## Helicase MOV-10 (MOV10), Homo sapiens (entries 1 to 255 of 765)

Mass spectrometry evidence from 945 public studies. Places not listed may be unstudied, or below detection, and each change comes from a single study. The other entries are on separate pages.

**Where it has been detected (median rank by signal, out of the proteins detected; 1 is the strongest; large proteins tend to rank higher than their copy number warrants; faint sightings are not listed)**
- iPSC-derived midbrain progenitor cells  #78 of 6700 (1 study)
- RCC4 cells  #260 of 6300 (1 study)
- Huh7 cells (Homo sapiens with SARS coronavirus)  #380 of 6500 (1 study)
- giant cell tumor of bone cells  #500 of 7000 (1 study)
- NCI-H1568 cells  #510 of 7200 (1 study)
- cervical squamous cell carcinoma cells  #490 of 6300 (1 study)
- Huh7 cells (Homo sapiens with MERS coronavirus)  #540 of 6900 (1 study)
- SNU-423 cells  #540 of 6600 (1 study)
- Hep3B2.1-7 cells  #540 of 6600 (1 study)
- JJN-3 cells  #620 of 8400 (1 study)
- osteosarcoma cells  #590 of 7100 (1 study)
- SUIT-2.028 cells  #300 of 1700 (1 study)
- pancreatic duct-like organoids  #590 of 5200 (2 studies, 550 to 630)
- LS180 cells  #860 of 11000 (1 study)
- cancer cell lines  #690 of 6900 (2 studies, 440 to 940)
- SNU-C5 cells (Homo sapiens with Escherichia coli)  #800 of 9100 (1 study)
- HEK293 Flp-In cells  #780 of 8400 (1 study)
- urothelial cells  #740 of 7500 (1 study)
- osteoblasts  #730 of 7100 (1 study)
- urothelial cells (Homo sapiens with BK polyomavirus)  #750 of 7500 (1 study)
- SNU-C5 cells  #780 of 8000 (1 study)
- lentoid bodies  #820 of 8700 (1 study)
- MEL202 R625G-DEG cells  #810 of 7900 (1 study)
- iPSC-derived cardioids  #620 of 4600 (1 study)
- TIG-3 cells  #750 of 6700 (1 study)
- OCI-Ly1 cells  #820 of 7900 (1 study)
- hESC-derived organoids  #780 of 7200 (1 study)
- D283 Med cells  #940 of 9600 (1 study)
- OV81.2 cells  #820 of 7200 (1 study)
- NCI-H838 cells  #570 of 3100 (1 study)
- KYSE-270 cells  #940 of 8300 (1 study)
- renal proximal tubular epithelial cells  #920 of 7500 (1 study)
- renal proximal tubular epithelial cells (Homo sapiens with BK polyomavirus)  #930 of 7500 (1 study)
- TEX cells  #920 of 6800 (1 study)
- stem cell-derived cerebral organoids  #850 of 5600 (1 study)
- MCF7 and T47D cells  #980 of 7400 (1 study)
- H460 cells  #920 of 6500 (1 study)
- MRC-5 cells (Homo sapiens with Simian adenovirus Y25 with Severe acute respiratory syndrome coronavirus 2)  #890 of 5900 (1 study)
- pancreatic β-like cell spheroids  #560 of 2400 (1 study)
- A431/CCKBR cells  #700 of 3500 (1 study)
- tumor pericytes  #880 of 5600 (1 study)
- UMRC-2 cells  #580 of 2400 (1 study)
- choroid plexus organoids  #950 of 6300 (1 study)
- midbrain organoids  #1000 of 6300 (1 study)
- SU.86.86 cells  #1100 of 7900 (1 study)
- DKFZ-BT40 cells  #990 of 5600 (1 study)
- THP-1 macrophages (Homo sapiens with Vaccinia virus)  #1100 of 7200 (1 study)
- OE33 cells  #890 of 4600 (2 studies, 550 to 1200)
- fibroblasts (Homo sapiens with Murine respirovirus)  #1100 of 7300 (1 study)
- embryoid bodies  #1100 of 7200 (1 study)
- RKO cells  #970 of 5200 (9 studies, middle half 860 to 1300)
- mesangial cells  #1100 of 6800 (1 study)
- MDA-MB-468 cells  #1000 of 5600 (5 studies, 860 to 1600)
- ovarian clear cell carcinoma cells  #1100 of 6100 (1 study)
- PNT1A cells  #990 of 5300 (1 study)
- Merkel cell carcinoma xenograft tumor (Homo sapiens with Mus musculus)  #1400 of 11000 (1 study)
- DAOY cells  #1100 of 5900 (2 studies, 950 to 1200)
- NALM-6 cells  #1200 of 8100 (1 study)
- BT-20 cells  #1100 of 6000 (2 studies, 510 to 1600)
- HLE-B3 cells  #940 of 4600 (1 study)
- LNCaP AI cells  #1100 of 6700 (1 study)
- UPMM3 cells  #810 of 3200 (1 study)
- A673 cells  #1100 of 5900 (2 studies)
- WM239A cells  #1200 of 7200 (1 study)
- RD cells  #1300 of 7700 (2 studies, 1200 to 1400)
- OV231 cells  #1200 of 7200 (1 study)
- cancer-associated fibroblasts  #1200 of 6700 (2 studies, 850 to 1500)
- HFFF-TERT fibroblasts  #1200 of 6900 (2 studies, 1000 to 1400)
- HFFF2 cells  #1200 of 6700 (1 study)
- BxPC-3 cells  #850 of 3300 (3 studies, 850 to 1300)
- 293T cells (Homo sapiens with Severe acute respiratory syndrome coronavirus 2)  #1300 of 7600 (1 study)
- PSN1 cells  #1400 of 8900 (1 study)
- BJ-5ta cells  #1200 of 6400 (1 study)
- iPSC-derived retinal pigment epithelium  #1300 of 7600 (1 study)
- endothelial colony forming cells  #1400 of 8300 (1 study)
- SK-MEL-28 cells  #1600 of 11000 (1 study)
- 1321N1 cells  #1600 of 11000 (1 study)
- HAP1 cells  #1300 of 7000 (12 studies, middle half 980 to 1500)
- HFFF-TERT fibroblasts (Homo sapiens with Vaccinia virus)  #1300 of 6900 (2 studies, 1100 to 1400)
- fibroblasts  #1300 of 7000 (4 studies, 750 to 3200)
- GP2d cells  #1200 of 6200 (1 study)
- imBMEP-A cells  #900 of 3500 (1 study)
- hTERT RPE-1 cells  #1300 of 7100 (3 studies, 1100 to 2100)
- cultured cancer cells  #1400 of 8300 (1 study)
- embryonic stem cells  #1300 of 7100 (6 studies, 910 to 3700)
- iPSC-derived cardiac cells  #1300 of 6800 (1 study)
- LGG275 astrocytoma cells  #1200 of 5300 (1 study)
- RERF-LC-KJ cells  #910 of 3300 (1 study)
- HepAD38 cells  #1100 of 4400 (1 study)
- 1BR3-hTERT cells  #1400 of 7400 (1 study)
- colon cancer cells  #1300 of 6100 (1 study)
- BT-549 cells  #1400 of 7000 (3 studies, 1200 to 1600)
- induced hepatocytes  #1300 of 5900 (1 study)
- DKFZ-BT66 cells  #1200 of 5700 (1 study)
- bone marrow mesenchymal stem cells  #1200 of 5500 (2 studies, 750 to 1700)
- COR-L24 cells  #1500 of 8500 (1 study)
- HUVEC-CS cells  #1300 of 5900 (1 study)
- A549-hACE2 cells  #1400 of 6700 (1 study)
- A549-hACE2 cells (Homo sapiens with Severe acute respiratory syndrome coronavirus 2)  #1400 of 6700 (1 study)
- pleura  #1300 of 5500 (1 study)
- IGROV1 cells  #1200 of 5200 (1 study)
- T-ALL cells  #1200 of 4800 (2 studies, 1100 to 1300)
- Jurkat cells  #1400 of 6200 (17 studies, middle half 1000 to 1600)
- dermal microvascular endothelial cells  #1400 of 6700 (2 studies, 1300 to 1500)
- kidney tubulointerstitium  #1400 of 6800 (1 study)
- H226 cells  #980 of 3100 (1 study)
- HCCLM3 cells  #1300 of 5800 (1 study)
- HEK293A cells  #1200 of 4400 (1 study)
- skeletal muscle myotubes  #1000 of 3600 (1 study)
- 2102Ep cells  #990 of 3200 (1 study)
- kidney tubular epithelial cells  #1700 of 9200 (1 study)
- UPMD2 cells  #990 of 3200 (1 study)
- MOLT-4 cells  #1300 of 5600 (2 studies, 1200 to 1400)
- Ewing sarcoma cells  #1500 of 7300 (1 study)
- iPSC-derived myoblasts  #1300 of 5700 (1 study)
- HaCaT cells (Homo sapiens with Human alphaherpesvirus 1)  #1300 of 5800 (1 study)
- U2OS cells  #1300 of 5000 (19 studies, middle half 1000 to 1600)
- SKOV3-IP1 cells  #1400 of 6300 (1 study)
- MRC-5 cells  #1200 of 4700 (2 studies, 910 to 1500)
- HK-2 cells (Homo sapiens with Severe acute respiratory syndrome coronavirus 2)  #1200 of 4300 (1 study)
- Ishikawa cells  #1300 of 5400 (2 studies, 1000 to 1600)
- H292 cells  #730 of 1700 (1 study)
- HCT116 cells  #1300 of 5400 (31 studies, middle half 1100 to 1800)
- LS1034 cells  #1600 of 7900 (1 study)
- UM-UC-3 cells  #1200 of 4100 (2 studies, 1000 to 1300)
- Caco-2 cells  #1300 of 4900 (6 studies, 230 to 1800)
- Ewing sarcoma xenograft tumors (Homo sapiens with Mus musculus)  #1400 of 5600 (1 study)
- LM3 cells  #1300 of 5300 (1 study)
- proximal tubular epithelial cells  #1500 of 6400 (1 study)
- BT12 cells  #890 of 2400 (1 study)
- A431 cells  #1400 of 6200 (4 studies, 1100 to 1600)
- hepatic progenitor cells  #1100 of 3400 (1 study)
- KMS-34 cells  #1300 of 4700 (1 study)
- CaOV3 cells  #1300 of 5000 (1 study)
- K562 cells  #1400 of 6000 (22 studies, middle half 870 to 1600)
- TT cells  #1700 of 8100 (1 study)
- gastric cancer cell lines  #1600 of 7500 (1 study)
- liver sinusoidal endothelial cells  #1500 of 6800 (1 study)
- placenta barrier model  #1600 of 7000 (1 study)
- NCI-H292 cells  #1500 of 6000 (1 study)
- NCH82 cells  #960 of 2600 (1 study)
- GAMG cells  #1600 of 7000 (2 studies, 1500 to 1600)
- testis  #1200 of 3900 (2 studies, 900 to 1500)
- A1847 cells  #1300 of 4400 (1 study)
- HFFF-TERT fibroblasts (Homo sapiens with human cytomegalovirus)  #1400 of 5800 (1 study)
- A-498 cells  #1400 of 5300 (2 studies, 1000 to 1800)
- H4 cells  #1400 of 5100 (1 study)
- HepG2 cells  #1500 of 6000 (20 studies, middle half 970 to 2000)
- SCC13 cells  #1300 of 4400 (1 study)
- HPAF-II cells  #1000 of 2700 (3 studies, 860 to 1300)
- Expi293F cells  #1100 of 3400 (1 study)
- bladder cancer cell lines  #1300 of 4900 (1 study)
- Flp-In T-REx 293 cells  #1800 of 8300 (1 study)
- kidney tubules  #1400 of 5000 (1 study)
- Huh7 cells (Homo sapiens with Severe acute respiratory syndrome coronavirus 2)  #1500 of 5900 (2 studies, 1000 to 1900)
- T24 cells  #1300 of 4400 (4 studies, 1200 to 1700)
- ARPE-19 cells  #1600 of 6600 (2 studies, 1500 to 1600)
- N/TERT-1 keratinocytes  #1600 of 6900 (1 study)
- SET-2 cells  #1500 of 5900 (1 study)
- SW1710 cells  #990 of 2500 (1 study)
- iPSC-derived podocytes  #1200 of 3400 (1 study)
- iPS cells  #1100 of 3400 (5 studies, 1100 to 2000)
- 293T cells  #1500 of 5400 (2 studies, 1300 to 1600)
- SaOS-2 cells  #1500 of 5400 (2 studies, 700 to 2200)
- low-grade serous ovarian cancer cells  #1200 of 3400 (1 study)
- KBM-7 cells  #1700 of 7500 (1 study)
- SQ20B cells  #1100 of 3200 (1 study)
- SNU-387 cells  #1600 of 6300 (2 studies, 1100 to 2200)
- H4 neuroglioma cells  #1200 of 3500 (1 study)
- Huh1 cells  #1600 of 5900 (2 studies, 1200 to 1900)
- HFF-1 cells  #1400 of 4700 (4 studies, 1300 to 1900)
- RS4;11 cells  #1600 of 5800 (1 study)
- hepatocytes  #1200 of 3500 (7 studies, 260 to 1500)
- induced pluripotent stem cells  #1800 of 7300 (17 studies, middle half 1100 to 2400)
- Hs 578T cells  #1500 of 5600 (2 studies, 1500 to 1600)
- HaCaT cells  #1700 of 7100 (4 studies, 1400 to 2600)
- granulosa cells  #1300 of 4000 (4 studies, 1100 to 1900)
- HFFF2 cells (Homo sapiens with Human betaherpesvirus 5)  #1700 of 6800 (1 study)
- Huh7 cells  #1700 of 7200 (11 studies, middle half 890 to 2100)
- prostate tumor orthograft (Homo sapiens with Mus musculus)  #1100 of 3000 (1 study)
- SK-OV-3 cells  #1400 of 4400 (4 studies, 940 to 1900)
- KARPAS-45 cells  #1200 of 3400 (1 study)
- NCI-H2030 cells  #1600 of 5600 (2 studies, 1500 to 1600)
- DLD-1 cells  #1300 of 3800 (9 studies, middle half 1100 to 1400)
- SK-MEL-2 cells  #1700 of 6600 (1 study)
- trophectoderm-like cells  #2000 of 8600 (1 study)
- CHLA-266 cells  #1100 of 2700 (1 study)
- A2780 cells  #1800 of 7300 (3 studies, 660 to 3100)
- EBC-1 cells  #1800 of 7100 (1 study)
- retinal pigment epithelium  #1800 of 7100 (1 study)
- LOUCY cells  #1300 of 3600 (1 study)
- ALL-SIL cells  #1200 of 3300 (1 study)
- AsPC-1 cells  #1600 of 5300 (2 studies, 600 to 2500)
- ERα-CALUX cells  #1500 of 4700 (1 study)
- KG-1 cells  #1700 of 6000 (1 study)
- CHME3 cells  #1300 of 3800 (1 study)
- MCF-7 cells  #1500 of 4700 (29 studies, middle half 1100 to 1800)
- breast tumor  #1500 of 4600 (5 studies, 1300 to 3100)
- foreskin fibroblasts  #1500 of 5100 (2 studies, 1500 to 1600)
- HBEC3-KT cells  #1500 of 4600 (1 study)
- tumor  #1700 of 6200 (1 study)
- HT-29 cells  #1800 of 7100 (6 studies, 1300 to 2800)
- HEK293 cells  #1700 of 6000 (44 studies, middle half 1200 to 2300)
- HFFF-TERT fibroblasts (Homo sapiens with Human betaherpesvirus 5)  #1800 of 7000 (2 studies, 1100 to 2600)
- breast  #1700 of 5900 (3 studies, 1400 to 1800)
- HFF-1 cells (Homo sapiens with Human betaherpesvirus 5)  #1600 of 5100 (1 study)
- C3A cells  #1300 of 3400 (1 study)
- UPMM2 cells  #1200 of 3000 (1 study)
- hepatic stellate cells  #1800 of 6400 (1 study)
- fibroblasts (Homo sapiens with Human betaherpesvirus 5)  #1800 of 6900 (1 study)
- pancreatic cancer cells  #1800 of 6300 (3 studies, 1300 to 3400)
- THP-1 cells (Homo sapiens with Semliki Forest virus)  #1600 of 4900 (1 study)
- brain microvascular endothelial cells  #1500 of 4900 (5 studies, 550 to 1900)
- IMR-90 cells  #1900 of 7500 (1 study)
- cultured breast cell line  #1900 of 6900 (1 study)
- OVCAR-3 cells  #2100 of 8700 (2 studies, 2000 to 2100)
- pancreatic stellate cells  #1500 of 4200 (1 study)
- H1792 cells  #1200 of 2900 (1 study)
- mesenchymal stem cells  #1600 of 4800 (4 studies, 1300 to 1800)
- SUP-T1 cells  #1300 of 3100 (1 study)
- KG-1a cells  #1800 of 6000 (1 study)
- dermal fibroblasts  #1800 of 5800 (5 studies, 500 to 3700)
- CCRF-CEM cells  #1400 of 3600 (1 study)
- SUM159PT cells  #1700 of 5600 (5 studies, 1400 to 3100)
- MM6 cells  #1800 of 5900 (1 study)
- SK-N-SH cells (Homo sapiens with Severe acute respiratory syndrome coronavirus 2)  #1600 of 4600 (1 study)
- THP-1 cells  #1700 of 5100 (15 studies, middle half 1500 to 2200)
- T-REx-293 cells  #2000 of 7100 (2 studies, 1900 to 2000)
- lung  #1900 of 6700 (2 studies, 870 to 3000)
- GSC456 glioblastoma stem cells  #2000 of 7000 (1 study)
- NIH:OVCAR-3 cells  #1600 of 4900 (1 study)
- hepatocyte spheroids  #1400 of 3400 (2 studies, 1300 to 1500)
- NB1 cells  #2200 of 8300 (2 studies, 2000 to 2300)
- HEL92.1.7 cells  #1800 of 5800 (1 study)
- HMC3 cells  #2100 of 8100 (2 studies, 1800 to 2500)
- HCT-15 cells  #1800 of 5400 (1 study)
- MCF7-TR cells  #1300 of 3100 (1 study)
- MCF10A cells  #1800 of 5600 (9 studies, middle half 1400 to 2000)
- QBI-293 cells  #2000 of 7000 (1 study)
- dental pulp stem cells  #1600 of 4400 (1 study)
- glioma stem cells  #2000 of 7000 (3 studies, 2000 to 3400)
- OVSAHO cells  #1700 of 5000 (1 study)
- SGBS preadipocytes  #1200 of 2600 (1 study)
- umbilical vein endothelial cells  #1800 of 5600 (4 studies, 1700 to 2700)
- HEK293T cells  #1800 of 5400 (41 studies, middle half 1400 to 2300)
- primary hepatocytes  #1800 of 5400 (2 studies, 1200 to 2400)
- NCI-H929 cells  #2300 of 8500 (1 study)
- liver  #1700 of 4700 (17 studies, middle half 1300 to 2200)
- Caco-2 cells (Homo sapiens with Severe acute respiratory syndrome coronavirus 2)  #1800 of 5100 (4 studies, 820 to 2700)
- U937 cells  #1800 of 5400 (6 studies, 1200 to 2400)
- SiHa cells (Homo sapiens with Human papillomavirus type 16)  #1500 of 3900 (1 study)
- enteroids  #2000 of 6300 (1 study)
- HUVEC  #2000 of 6300 (6 studies, 1200 to 2900)
- HEK293T cells (Homo sapiens with Severe acute respiratory syndrome coronavirus 2)  #1800 of 5200 (1 study)
- HPB-ALL cells  #1400 of 3200 (1 study)